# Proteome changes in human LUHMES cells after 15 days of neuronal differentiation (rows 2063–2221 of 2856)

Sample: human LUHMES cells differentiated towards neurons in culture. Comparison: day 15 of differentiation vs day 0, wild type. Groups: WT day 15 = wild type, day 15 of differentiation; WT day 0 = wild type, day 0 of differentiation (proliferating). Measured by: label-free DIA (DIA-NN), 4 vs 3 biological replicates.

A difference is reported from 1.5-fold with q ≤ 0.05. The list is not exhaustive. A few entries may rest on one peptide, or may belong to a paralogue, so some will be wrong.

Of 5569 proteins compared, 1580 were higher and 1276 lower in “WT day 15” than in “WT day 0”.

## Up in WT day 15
UBX domain-containing protein 6 (UBXN6): 2.1x, 4/4 agree, q=0.001; 4'-phosphopantetheine phosphatase (PANK4): 2.1x, 4/4 agree, q=0.001; Tubulin alpha-4A chain (TUBA4A): 2.1x, 4/4 agree, q=4e-05; Outer mitochondrial transmembrane helix translocase (ATAD1): 2.1x, 4/4 agree, q=0.01; CB1 cannabinoid receptor-interacting protein 1 (CNRIP1): 2.1x, 4/4 agree, q=0.001; Liprin-alpha-2 (PPFIA2): 2.1x, 4/4 agree, q=0.005; Cullin-5 (CUL5): 2.1x, 4/4 agree, q=0.001; Ras-related protein Rab-14 (RAB14): 2.1x, 4/4 agree, q=0.0003; Phosphoglycerate kinase 1 (PGK1): 2.1x, 4/4 agree, q=2e-05; Protein LZIC (LZIC): 2.1x, 4/4 agree, q=0.0004; Centromere protein V (CENPV): 2.1x, 4/4 agree, q=0.0002; Gigaxonin (GAN): 2.1x, 4/4 agree, q=0.01; Rho GTPase-activating protein 1 (ARHGAP1): 2.1x, 4/4 agree, q=0.0001; Exocyst complex component 1 (EXOC1): 2.1x, 4/4 agree, q=0.002; Deoxynucleoside triphosphate triphosphohydrolase SAMHD1 (SAMHD1): 2.1x, 4/4 agree, q=0.002; E3 ubiquitin-protein ligase HUWE1 (HUWE1): 2.1x, 4/4 agree, q=4e-05.
Band 4.1-like protein 3 (EPB41L3): 2.1x, 4/4 agree, q=0.0007; Prolyl endopeptidase (PREP): 2.1x, 4/4 agree, q=8e-05; Kinase suppressor of Ras 1 (KSR1): 2.1x, 4/4 agree, q=0.001; Vacuolar protein-sorting-associated protein 36 (VPS36): 2.1x, 4/4 agree, q=0.007; Vacuolar protein sorting-associated protein 45 (VPS45): 2.1x, 4/4 agree, q=0.002; Serine/threonine-protein phosphatase 2A 56 kDa regulatory subunit delta isoform (PPP2R5D): 2.1x, 4/4 agree, q=0.0001; E3 ubiquitin-protein ligase SHPRH (SHPRH): 2.1x, 4/4 agree, q=0.007; Dehydrogenase/reductase SDR family member 7B (DHRS7B): 2.1x, 3/3 agree, q=0.008; Guanine nucleotide exchange factor VAV2 (VAV2): 2.1x, 4/4 agree, q=0.0003; Tyrosine-protein phosphatase non-receptor type 23 (PTPN23): 2.1x, 4/4 agree, q=0.0003; Methylsterol monooxygenase 1 (MSMO1): 2.1x, 4/4 agree, q=0.002; Serine/threonine-protein phosphatase 2A activator (PTPA): 2.1x, 4/4 agree, q=0.0001; [F-actin]-monooxygenase MICAL3 (MICAL3): 2.1x, 4/4 agree, q=0.0009; Tyrosine-protein phosphatase non-receptor type 12 (PTPN12): 2.1x, 4/4 agree, q=0.005; Serine/threonine-protein phosphatase 2A 56 kDa regulatory subunit epsilon isoform (PPP2R5E): 2.1x, 4/4 agree, q=0.0004; Transmembrane protein 106B (TMEM106B): 2.1x, 4/4 agree, q=0.02.
Peptidyl-prolyl cis-trans isomerase FKBP9 (FKBP9): 2.1x, 4/4 agree, q=0.001; Helicase ARIP4 (RAD54L2): 2.1x, 4/4 agree, q=0.02; Attractin (ATRN): 2.1x, 4/4 agree, q=0.006; CTP synthase 2 (CTPS2): 2.1x, 4/4 agree, q=0.0006; TSC22 domain family protein 2 (TSC22D2): 2.1x, 4/4 agree, q=0.01; Cytochrome c oxidase subunit 7C, mitochondrial (COX7C): 2.1x, 4/4 agree, q=0.01; Ferrochelatase, mitochondrial (FECH): 2x, 4/4 agree, q=0.0009; Protein argonaute-2 (AGO2): 2x, 4/4 agree, q=0.0003; Lysosomal acid lipase/cholesteryl ester hydrolase (LIPA): 2x, 4/4 agree, q=0.02; Methylmalonyl-CoA mutase, mitochondrial (MMUT): 2x, 4/4 agree, q=0.001; Tyrosine-protein kinase ABL2 (ABL2): 2x, 3/3 agree, q=0.03; tRNA endonuclease ANKZF1 (ANKZF1): 2x, 4/4 agree, q=0.007; Intermembrane lipid transfer protein VPS13A (VPS13A): 2x, 4/4 agree, q=0.01; ADP-ribosylation factor-binding protein GGA1 (GGA1): 2x, 4/4 agree, q=0.002; Atrial natriuretic peptide receptor 2 (NPR2): 2x, 4/4 agree, q=0.01; Striatin-interacting protein 1 (STRIP1): 2x, 4/4 agree, q=0.0003.
Exocyst complex component 4 (EXOC4): 2x, 4/4 agree, q=0.0005; Katanin p80 WD40 repeat-containing subunit B1 (KATNB1): 2x, 4/4 agree, q=0.0005; Transportin-2 (TNPO2): 2x, 4/4 agree, q=0.0003; Ras GTPase-activating protein nGAP (RASAL2): 2x, 4/4 agree, q=0.04; GPI-anchor transamidase component GPAA1 (GPAA1): 2x, 4/4 agree, q=0.003; MYND-type zinc finger-containing chromatin reader ZMYND8 (ZMYND8): 2x, 4/4 agree, q=0.0005; V-type proton ATPase subunit S1 (ATP6AP1): 2x, 4/4 agree, q=0.02; Phosphatidylinositol-3,5-bisphosphate 3-phosphatase MTMR14 (MTMR14): 2x, 4/4 agree, q=0.02; GTP-binding protein 1 (GTPBP1): 2x, 4/4 agree, q=8e-05; Vacuolar protein sorting-associated protein 8 homolog (VPS8): 2x, 4/4 agree, q=0.01; ADP-ribosylation factor 5 (ARF5): 2x, 4/4 agree, q=0.004; Leucine-rich repeat-containing protein 40 (LRRC40): 2x, 4/4 agree, q=0.0004; Ethanolamine-phosphate cytidylyltransferase (PCYT2): 2x, 4/4 agree, q=0.005; Methyl-CpG-binding domain protein 1 (MBD1): 2x, 4/4 agree, q=0.02; 1-acyl-sn-glycerol-3-phosphate acyltransferase beta (AGPAT2): 2x, 4/4 agree, q=0.005; Proton-transporting V-type ATPase complex assembly regulator TMEM9 (TMEM9): 2x, 4/4 agree, q=0.009.
NADPH--cytochrome P450 reductase (POR): 2x, 4/4 agree, q=8e-05; Cystatin-B (CSTB): 2x, 4/4 agree, q=0.0004; Ras-related C3 botulinum toxin substrate 1 (RAC1): 2x, 4/4 agree, q=9e-05; Protein phosphatase 1 regulatory subunit 7 (PPP1R7): 2x, 4/4 agree, q=0.0003; Alpha-1,2-mannosyltransferase ALG9 (ALG9): 2x, 3/3 agree, q=0.01; Zinc finger protein 768 (ZNF768): 2x, 4/4 agree, q=0.01; Disks large homolog 4 (DLG4): 2x, 4/4 agree, q=0.003; Polypyrimidine tract-binding protein 3 (PTBP3): 2x, 4/4 agree, q=0.01; Adapter molecule crk (CRK): 2x, 4/4 agree, q=7e-05; 2-oxoisovalerate dehydrogenase subunit alpha, mitochondrial (BCKDHA): 2x, 4/4 agree, q=0.0008; MOB-like protein phocein (MOB4): 2x, 4/4 agree, q=0.0005; Thioredoxin domain-containing protein 16 (TXNDC16): 2x, 3/3 agree, q=0.03; DnaJ homolog subfamily B member 11 (DNAJB11): 2x, 4/4 agree, q=0.002; Double-stranded RNA-binding protein Staufen homolog 2 (STAU2): 2x, 4/4 agree, q=0.001; Cytosolic arginine sensor for mTORC1 subunit 2 (CASTOR2): 2x, 4/4 agree, q=0.004.

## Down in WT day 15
Xaa-Pro aminopeptidase 3 (XPNPEP3): 2x, 4/4 agree, q=0.0006; Kelch-like ECH-associated protein 1 (KEAP1): 2x, 3/3 agree, q=0.006; Methylcrotonoyl-CoA carboxylase beta chain, mitochondrial (MCCC2): 2x, 4/4 agree, q=0.0008; Probable ATP-dependent RNA helicase DDX41 (DDX41): 2x, 3/3 agree, q=0.0009; Poly(ADP-ribose) glycohydrolase (PARG): 2x, 4/4 agree, q=0.003; Large ribosomal subunit protein uL15m (MRPL15): 2x, 4/4 agree, q=0.002; 5'(3')-deoxyribonucleotidase, cytosolic type (NT5C): 2x, 4/4 agree, q=0.02; Elongin-A (ELOA): 2x, 4/4 agree, q=0.004; Large ribosomal subunit protein uL3m (MRPL3): 2x, 4/4 agree, q=0.0005; Eukaryotic peptide chain release factor subunit 1 (ETF1): 2x, 4/4 agree, q=0.003; Transcription initiation factor TFIID subunit 7 (TAF7): 2x, 3/3 agree, q=0.03; Transcriptional repressor protein YY1 (YY1): 1.9x, 4/4 agree, q=0.004; Protein FAM98A (FAM98A): 1.9x, 4/4 agree, q=0.009; Phosphorylase b kinase regulatory subunit alpha, skeletal muscle isoform (PHKA1): 1.9x, 3/3 agree, q=0.02; Histone deacetylase 1 (HDAC1): 1.9x, 3/3 agree, q=0.009; PHD finger protein 6 (PHF6): 1.9x, 4/4 agree, q=0.002; Cleavage and polyadenylation specificity factor subunit 3 (CPSF3): 1.9x, 4/4 agree, q=0.0005; Large ribosomal subunit protein uL5 (RPL11): 1.9x, 4/4 agree, q=0.002; Large ribosomal subunit protein uL22m (MRPL22): 1.9x, 4/4 agree, q=0.002; Nucleoporin NUP188 (NUP188): 1.9x, 4/4 agree, q=0.0004; Peptidyl-prolyl cis-trans isomerase D (PPID): 1.9x, 4/4 agree, q=0.0003; Deubiquitinase OTUD6B (OTUD6B): 1.9x, 4/4 agree, q=0.005; Large ribosomal subunit protein bL19m (MRPL19): 1.9x, 4/4 agree, q=0.0006.
Uridine 5'-monophosphate synthase (UMPS): 1.9x, 4/4 agree, q=0.0003; Deoxyribonuclease TATDN1 (TATDN1): 1.9x, 3/3 agree, q=0.004; Methylthioribose-1-phosphate isomerase (MRI1): 1.9x, 3/3 agree, q=0.005; Eukaryotic translation initiation factor 3 subunit L (EIF3L): 1.9x, 4/4 agree, q=0.0004; tRNA-splicing endonuclease subunit Sen15 (TSEN15): 1.9x, 3/3 agree, q=0.003; Diphthine methyl ester synthase (DPH5): 1.9x, 3/3 agree, q=0.002; Lethal(3)malignant brain tumor-like protein 2 (L3MBTL2): 1.9x, 2/2 agree, q=0.04; Large ribosomal subunit protein mL49 (MRPL49): 1.9x, 4/4 agree, q=0.002; Small ribosomal subunit protein uS15m (MRPS15): 1.9x, 4/4 agree, q=0.0005; DNA-directed RNA polymerase II subunit RPB4 (POLR2D): 1.9x, 4/4 agree, q=0.004; Eukaryotic translation initiation factor 5B (EIF5B): 1.9x, 4/4 agree, q=0.0002; Cytochrome c oxidase assembly factor 6 homolog (COA6): 1.9x, 3/3 agree, q=0.04; Protein FAM136A (FAM136A): 1.9x, 4/4 agree, q=0.04; Polymerase delta-interacting protein 2 (POLDIP2): 1.9x, 4/4 agree, q=0.0002; Y-box-binding protein 1 (YBX1): 1.9x, 4/4 agree, q=0.01; Survival of motor neuron-related-splicing factor 30 (SMNDC1): 1.9x, 3/3 agree, q=0.006; ATP-dependent RNA helicase DDX3X (DDX3X): 1.9x, 4/4 agree, q=0.0007; Vigilin (HDLBP): 1.9x, 4/4 agree, q=0.0002; Polycomb protein EED (EED): 1.9x, 4/4 agree, q=0.007; Sorbitol dehydrogenase (SORD): 1.9x, 4/4 agree, q=0.0002; Endonuclease G, mitochondrial (ENDOG): 1.9x, 4/4 agree, q=0.006; MICOS complex subunit MIC10 (MICOS10): 1.9x, 4/4 agree, q=0.03; E3 ubiquitin-protein ligase HECTD1 (HECTD1): 1.9x, 4/4 agree, q=0.002.
U4/U6.U5 tri-snRNP-associated protein 1 (SART1): 1.9x, 4/4 agree, q=0.003; Large ribosomal subunit protein bL17m (MRPL17): 1.9x, 4/4 agree, q=0.001; NAD-dependent protein deacetylase sirtuin-1 (SIRT1): 1.9x, 3/3 agree, q=0.004; Fatty acid-binding protein 5 (FABP5): 1.9x, 4/4 agree, q=0.0003; Eukaryotic translation initiation factor 3 subunit C (EIF3C): 1.9x, 4/4 agree, q=0.0003; SIN3-HDAC complex-associated factor (SINHCAF): 1.9x, 3/3 agree, q=0.04; TELO2-interacting protein 2 (TTI2): 1.9x, 3/3 agree, q=0.01; Large ribosomal subunit protein mL40 (MRPL40): 1.9x, 4/4 agree, q=0.009; Kanadaptin (SLC4A1AP): 1.9x, 4/4 agree, q=0.02; Replication protein A 70 kDa DNA-binding subunit (RPA1): 1.9x, 4/4 agree, q=0.001; Mitochondrial disaggregase (CLPB): 1.9x, 3/3 agree, q=0.005; Crooked neck-like protein 1 (CRNKL1): 1.9x, 4/4 agree, q=0.0006; Retinoblastoma-associated protein (RB1): 1.9x, 4/4 agree, q=0.02; Alpha-actinin-1 (ACTN1): 1.9x, 4/4 agree, q=0.0005; Nucleolar protein 58 (NOP58): 1.9x, 4/4 agree, q=0.0003; Sigma non-opioid intracellular receptor 1 (SIGMAR1): 1.9x, 3/3 agree, q=0.01; Formin-binding protein 4 (FNBP4): 1.9x, 4/4 agree, q=0.01; CD2 antigen cytoplasmic tail-binding protein 2 (CD2BP2): 1.9x, 4/4 agree, q=0.01; FAST kinase domain-containing protein 1, mitochondrial (FASTKD1): 1.9x, 3/3 agree, q=0.04; DNA topoisomerase 1 (TOP1): 1.9x, 4/4 agree, q=0.0002; THO complex subunit 1 (THOC1): 1.9x, 4/4 agree, q=0.001; DNA-directed RNA polymerase II subunit RPB9 (POLR2I): 1.9x, 4/4 agree, q=0.04; Small ribosomal subunit protein mS29 (DAP3): 1.9x, 4/4 agree, q=0.0005.
Telomerase Cajal body protein 1 (WRAP53): 1.9x, 3/3 agree, q=0.005; Ran-specific GTPase-activating protein (RANBP1): 1.9x, 4/4 agree, q=0.0009; Adenosylhomocysteinase (AHCY): 1.9x, 4/4 agree, q=0.002; Small ribosomal subunit protein mS39 (PTCD3): 1.9x, 4/4 agree, q=0.0005; Voltage-gated monoatomic cation channel TMEM109 (TMEM109): 1.9x, 4/4 agree, q=0.003; Cyclin-dependent kinase 12 (CDK12): 1.9x, 3/3 agree, q=0.02; Hsp70-binding protein 1 (HSPBP1): 1.9x, 4/4 agree, q=0.0008; Probable ATP-dependent RNA helicase DHX40 (DHX40): 1.9x, 4/4 agree, q=0.002; Ethylmalonyl-CoA decarboxylase (ECHDC1): 1.9x, 4/4 agree, q=0.0003; Protein unc-45 homolog A (UNC45A): 1.8x, 4/4 agree, q=0.01; HAUS augmin-like complex subunit 6 (HAUS6): 1.8x, 3/3 agree, q=0.03.